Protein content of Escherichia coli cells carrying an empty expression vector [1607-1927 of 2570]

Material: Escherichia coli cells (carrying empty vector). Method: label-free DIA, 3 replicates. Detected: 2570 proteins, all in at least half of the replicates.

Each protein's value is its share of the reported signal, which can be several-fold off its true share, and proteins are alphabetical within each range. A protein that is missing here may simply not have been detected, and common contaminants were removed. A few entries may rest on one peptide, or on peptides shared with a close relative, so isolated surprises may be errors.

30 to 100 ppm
dcyD D-cysteine desulfhydrase
thiB Thiamine-binding periplasmic protein
yciU Putative double-stranded DNA mimic protein YciU
yqaB Fructose-1-phosphate phosphatase YqaB

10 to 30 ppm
aaeR HTH-type transcriptional activator AaeR
abgB p-aminobenzoyl-glutamate hydrolase subunit B
acpS Holo-[acyl-carrier-protein] synthase
acpT 4'-phosphopantetheinyl transferase AcpT
acrR HTH-type transcriptional regulator AcrR
agaR Putative aga operon transcriptional repressor
alkA DNA-3-methyladenine glycosylase 2
amiD N-acetylmuramoyl-L-alanine amidase AmiD
ampD 1,6-anhydro-N-acetylmuramyl-L-alanine amidase AmpD
ampG Anhydromuropeptide permease
ampH D-alanyl-D-alanine-carboxypeptidase/endopeptidase AmpH
anmK Anhydro-N-acetylmuramic acid kinase
apaG Protein ApaG
argI Ornithine carbamoyltransferase subunit I
argR Arginine repressor
argT Lysine/arginine/ornithine-binding periplasmic protein
arnD Probable 4-deoxy-4-formamido-L-arabinose-phosphoundecaprenol deformylase ArnD
aroD 3-dehydroquinate dehydratase
asnA Aspartate--ammonia ligase
barA Signal transduction histidine-protein kinase BarA
bdcR HTH-type transcriptional repressor BdcR
bepA Beta-barrel assembly-enhancing protease
bluR HTH-type transcriptional repressor BluR
bolA DNA-binding transcriptional regulator BolA
caiF Transcriptional activatory protein CaiF
ccmF Cytochrome c-type biogenesis protein CcmF
ccp Cytochrome c peroxidase Ccp
cdh CDP-diacylglycerol pyrophosphatase
cfa Cyclopropane-fatty-acyl-phospholipid synthase
chbB PTS system N,N'-diacetylchitobiose-specific EIIB component
cheR Chemotaxis protein methyltransferase
chrR Quinone reductase
cobS Adenosylcobinamide-GDP ribazoletransferase
cohE Prophage repressor CohE
copA Copper-exporting P-type ATPase
cspD Cold shock-like protein CspD
cueO Multicopper oxidase CueO
cusB Cation efflux system protein CusB
cvrA K(+)/H(+) antiporter NhaP2
cyaA Adenylate cyclase
cycA D-serine/D-alanine/glycine transporter
cysH Phosphoadenosine 5'-phosphosulfate reductase
cysI Sulfite reductase [NADPH] hemoprotein beta-component
cysJ Sulfite reductase [NADPH] flavoprotein alpha-component
dacB D-alanyl-D-alanine carboxypeptidase DacB
dbpA ATP-dependent RNA helicase DbpA
deoR Deoxyribose operon repressor
dgcP Diguanylate cyclase DgcP
dgkA Diacylglycerol kinase
dicA HTH-type transcriptional regulator DicA
dkgB Methylglyoxal reductase DkgB
dmlA D-malate dehydrogenase [decarboxylating]
dnaT Replication restart protein DnaT
dsdA D-serine dehydratase
dusB tRNA-dihydrouridine synthase B
ebgR HTH-type transcriptional regulator EbgR
entA 2,3-dihydro-2,3-dihydroxybenzoate dehydrogenase
epmC Elongation factor P lysine hydroxylase
eptB Kdo(2)-lipid A phosphoethanolamine 7''-transferase
eutB Ethanolamine ammonia-lyase large subunit
fadH 2,4-dienoyl-CoA reductase [(2E)-enoyl-CoA-producing]
fadI 3-ketoacyl-CoA thiolase FadI
fdoI Formate dehydrogenase, cytochrome b556(fdo) subunit
fecB Fe(3+) dicitrate-binding periplasmic protein FecB
fepB Ferric enterobactin-binding periplasmic protein FepB
fepD Ferric enterobactin transport system permease protein FepD
fetA Probable iron export ATP-binding protein FetA
fimC Chaperone protein FimC
flgB Flagellar basal body rod protein FlgB
flgM Negative regulator of flagellin synthesis
flgN Flagella synthesis protein FlgN
fliJ Flagellar FliJ protein
flk Flagellar regulator flk
fluC Fluoride-specific ion channel FluC
flxA Protein FlxA
focA Formate channel FocA
frlR Probable fructoselysine utilization operon transcriptional repressor
frmB S-formylglutathione hydrolase FrmB
fsr Fosmidomycin resistance protein
ftsQ Cell division protein FtsQ
ftsW Probable peptidoglycan glycosyltransferase FtsW
fucO Lactaldehyde reductase
fumC Fumarate hydratase class II
fumD Fumarase D
ghxP Guanine/hypoxanthine permease GhxP
glcG Protein GlcG
glnE Bifunctional glutamine synthetase adenylyltransferase/adenylyl-removing enzyme
gloB Hydroxyacylglutathione hydrolase GloB
glsA2 Glutaminase 2
gltI Glutamate/aspartate import solute-binding protein
gltJ Glutamate/aspartate import permease protein GltJ
gluQ Glutamyl-Q tRNA(Asp) synthetase
hda DnaA regulatory inactivator Hda
hdeB Acid stress chaperone HdeB
hemD Uroporphyrinogen-III synthase
higA Antitoxin HigA
hisA 1-(5-phosphoribosyl)-5-[(5-phosphoribosylamino)methylideneamino] imidazole-4-carboxamide isomerase
hisF Imidazole glycerol phosphate synthase subunit HisF
hisH Imidazole glycerol phosphate synthase subunit HisH
hisP Histidine/lysine/arginine/ornithine transport ATP-binding protein HisP
holB DNA polymerase III subunit delta'
holC DNA polymerase III subunit chi
hslR Heat shock protein 15
htrL Protein HtrL
hypD Hydrogenase maturation factor HypD
iclR Transcriptional repressor IclR
ilvA L-threonine dehydratase biosynthetic IlvA
ilvG Putative acetolactate synthase isozyme 2 large subunit
ilvY HTH-type transcriptional regulator IlvY
inaA Protein InaA
insC1 Transposase InsC for insertion element IS2A
iscX Protein IscX
kch Voltage-gated potassium channel Kch
kefC Glutathione-regulated potassium-efflux system protein KefC
kup Low affinity potassium transport system protein Kup
lacI Lactose operon repressor
lapB Lipopolysaccharide assembly protein B
lrhA Probable HTH-type transcriptional regulator LrhA
lysC Lysine-sensitive aspartokinase 3
lysO Lysine exporter LysO
manY PTS system mannose-specific EIIC component
marR Multiple antibiotic resistance protein MarR
mazE Antitoxin MazE
mazG Nucleoside triphosphate pyrophosphohydrolase
mdoC Glucans biosynthesis protein C
mdtA Multidrug resistance protein MdtA
mdtK Multidrug resistance protein MdtK
mepA Penicillin-insensitive murein endopeptidase
metE 5-methyltetrahydropteroyltriglutamate--homocysteine methyltransferase
metI D-methionine transport system permease protein MetI
mmuM Homocysteine S-methyltransferase
mnmC tRNA 5-methylaminomethyl-2-thiouridine biosynthesis bifunctional protein MnmC
moaA GTP 3',8-cyclase
modC Molybdenum import ATP-binding protein ModC
modF ABC transporter ATP-binding protein ModF
mqsA Antitoxin MqsA
murJ Lipid II flippase MurJ
nfi Endonuclease V
nikB Nickel transport system permease protein NikB
nikE Nickel import ATP-binding protein NikE
nirC Nitrite transporter NirC
nuoJ NADH-quinone oxidoreductase subunit J
nuoM NADH-quinone oxidoreductase subunit M
otsA Trehalose-6-phosphate synthase
panF Sodium/pantothenate symporter
pcm Protein-L-isoaspartate O-methyltransferase
pdeK Probable cyclic di-GMP phosphodiesterase PdeK
pdxA 4-hydroxythreonine-4-phosphate dehydrogenase
perM Putative permease PerM
pfkB ATP-dependent 6-phosphofructokinase isozyme 2
pgpC Phosphatidylglycerophosphatase C
pheP Phenylalanine-specific permease
phoB Phosphate regulon transcriptional regulatory protein PhoB
pldA Phospholipase A1
plsC 1-acyl-sn-glycerol-3-phosphate acyltransferase
pmrD Signal transduction protein PmrD
pncC Nicotinamide-nucleotide amidohydrolase PncC
potF Putrescine-binding periplasmic protein PotF
ppnP Pyrimidine/purine nucleoside phosphorylase
ppsR Phosphoenolpyruvate synthase regulatory protein
preA NAD-dependent dihydropyrimidine dehydrogenase subunit PreA
prlF Antitoxin PrlF
prpC 2-methylcitrate synthase
pspE Thiosulfate sulfurtransferase PspE
pspF Psp operon transcriptional activator
ptrA Protease 3
punC Purine nucleoside transporter
purK N5-carboxyaminoimidazole ribonucleotide synthase
putP Sodium/proline symporter
pxpB 5-oxoprolinase subunit B
pxpC 5-oxoprolinase subunit C
pyrE Orotate phosphoribosyltransferase
qmcA Protein QmcA
qorA Quinone oxidoreductase 1
qorB Quinone oxidoreductase 2
racR DNA-binding transcriptional repressor RacR
ravA Regulatory ATPase RavA
rbsD D-ribose pyranase
rbsR Ribose operon repressor
rcnB Nickel/cobalt homeostasis protein RcnB
recC RecBCD enzyme subunit RecC
recF DNA replication and repair protein RecF
recG ATP-dependent DNA helicase RecG
rfaH Transcription antitermination protein RfaH
rfbX Putative O-antigen transporter
rimJ [Ribosomal protein uS5]-alanine N-acetyltransferase
rpiB Ribose-5-phosphate isomerase B
rsd Regulator of sigma D
rsmF Ribosomal RNA small subunit methyltransferase F
ruvA Holliday junction branch migration complex subunit RuvA
ruvC Crossover junction endodeoxyribonuclease RuvC
sapD Putrescine export system ATP-binding protein SapD
sbmA Peptide antibiotic transporter SbmA
sdiA Regulatory protein SdiA
selO Protein nucleotidyltransferase SelO
selU tRNA 2-selenouridine synthase
sfsA Sugar fermentation stimulation protein A
sixA Phosphohistidine phosphatase SixA
slt Soluble lytic murein transglycosylase
smrA Probable DNA endonuclease SmrA
smrB Ribosome rescue factor SmrB
srlD Sorbitol-6-phosphate 2-dehydrogenase
srlR Glucitol operon repressor
surE 5'/3'-nucleotidase SurE
tadA tRNA-specific adenosine deaminase
tap Methyl-accepting chemotaxis protein IV
tapT tRNA-uridine aminocarboxypropyltransferase
tatC Sec-independent protein translocase protein TatC
tatE Sec-independent protein translocase protein TatE
tdcD Propionate kinase
tdcE PFL-like enzyme TdcE
tdcF Putative reactive intermediate deaminase TdcF
tesA Thioesterase 1/protease 1/lysophospholipase L1
thiD Hydroxymethylpyrimidine/phosphomethylpyrimidine kinase
thiM Hydroxyethylthiazole kinase
thrP Threonine/serine transporter ThrP
tilS tRNA(Ile)-lysidine synthase
tonB Protein TonB
topB DNA topoisomerase 3
trg Methyl-accepting chemotaxis protein III
tusB Protein TusB
tusC Protein TusC
tusE Sulfurtransferase TusE
uacR Putative uric acid sigma-54-dependent transcriptional regulator UacR
ubiH 2-octaprenyl-6-methoxyphenol hydroxylase
ubiT Ubiquinone biosynthesis accessory factor UbiT
ubiU Ubiquinone biosynthesis protein UbiU
ubiX Flavin prenyltransferase UbiX
ugd UDP-glucose 6-dehydrogenase
ugpQ Glycerophosphodiester phosphodiesterase, cytoplasmic
uhpA Transcriptional regulatory protein UhpA
uspD Universal stress protein D
uxuR Uxu operon transcriptional regulator
waaJ Lipopolysaccharide 1,2-glucosyltransferase
waaL O-antigen ligase
waaO Lipopolysaccharide glucosyltransferase WaaO
waaP Lipopolysaccharide core heptose(I) kinase WaaP
waaU Putative lipopolysaccharide heptosyltransferase 4
waaZ Probable 3-deoxy-manno-octulosonic acid transferase
wbbL Rhamnosyltransferase WbbL
wecF TDP-N-acetylfucosamine:lipid II N-acetylfucosaminyltransferase
yafC Uncharacterized HTH-type transcriptional regulator YafC
yafJ Putative glutamine amidotransferase YafJ
yafK Putative L,D-transpeptidase YafK
yahK Aldehyde reductase YahK
yaiW Uncharacterized protein YaiW
ybfF Esterase YbfF
ybhK Putative gluconeogenesis factor
ybiV Sugar phosphatase YbiV
ybjD Uncharacterized protein YbjD
ybjS Uncharacterized protein YbjS
yceB Uncharacterized lipoprotein YceB
yceF 7-methyl-GTP pyrophosphatase
yceM Putative oxidoreductase YceM
ycgN UPF0260 protein YcgN
ychA UPF0162 protein YchA
ychJ UPF0225 protein YchJ
ycjF UPF0283 membrane protein YcjF
ydcL Uncharacterized lipoprotein YdcL
yddM Uncharacterized HTH-type transcriptional regulator YddM
ydiJ D-2-hydroxyglutarate dehydrogenase
ydjF Uncharacterized HTH-type transcriptional regulator YdjF
ydjZ TVP38/TMEM64 family inner membrane protein YdjZ
yeaC Uncharacterized protein YeaC
yeaG Serine/threonine kinase YeaG
yecM Protein YecM
yedI Inner membrane protein YedI
yefM Antitoxin YefM
yegD Uncharacterized chaperone protein YegD
yehZ Glycine betaine-binding protein YehZ
yejG Uncharacterized protein YejG
yfaZ Outer membrane protein YfaZ
yfbV UPF0208 membrane protein YfbV
yfgG Protein YfgG
yfjD UPF0053 inner membrane protein YfjD
ygaP Thiosulfate sulfurtransferase YgaP
ygdG Flap endonuclease Xni
yggU UPF0235 protein YggU
ygiS Probable deoxycholate-binding periplasmic protein YgiS
ygjR Uncharacterized oxidoreductase YgjR
yhaM UPF0597 protein YhaM
yhbW Luciferase-like monooxygenase
yhcC Protein YhcC
yhdP Intermembrane phospholipid transporter YhdP
yhfL Uncharacterized protein YhfL
yibQ Uncharacterized protein YibQ
yicN Uncharacterized protein YicN
yidR Uncharacterized protein YidR
yigL Pyridoxal phosphate phosphatase YigL
yihM Uncharacterized protein YihM
yiiQ Uncharacterized protein YiiQ
yiiS UPF0381 protein YiiS
yjbD Uncharacterized protein YjbD
yjcE Uncharacterized Na(+)/H(+) exchanger YjcE
yjcZ Uncharacterized protein YjcZ
yjdN Protein YjdN
yjeT Uncharacterized protein YjeT
yjgM Uncharacterized N-acetyltransferase YjgM
yjjV Uncharacterized metal-dependent hydrolase YjjV
ymjA Uncharacterized protein YmjA
ynhG Probable L,D-transpeptidase YnhG
yniA Probable ketoamine kinase YniA
ynjB Protein YnjB
ypeA Acetyltransferase YpeA
ypfJ Uncharacterized protein YpfJ
yqeG Inner membrane transport protein YqeG
yqiB Uncharacterized protein YqiB
yqjE Inner membrane protein YqjE
yrbL Uncharacterized protein YrbL
yrdD Uncharacterized protein YrdD
yrfF Putative membrane protein IgaA homolog
ytfK Uncharacterized protein YtfK
zapE Cell division protein ZapE
zntB Zinc transport protein ZntB
zntR HTH-type transcriptional regulator ZntR
znuC Zinc import ATP-binding protein ZnuC
zur Zinc uptake regulation protein